Homo sapiens Tyrosine-protein kinase (B3KPS6)

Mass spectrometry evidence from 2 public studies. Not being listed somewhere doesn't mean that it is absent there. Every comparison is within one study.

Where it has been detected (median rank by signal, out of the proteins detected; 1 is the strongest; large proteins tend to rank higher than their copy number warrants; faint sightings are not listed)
MAST109 cells: #880 of 8700 (1 study)
KCNR cells: #1100 of 8700 (1 study)
Mast97 cells: #1100 of 8700 (1 study)
blood platelets: #2500 of 4100 (1 study)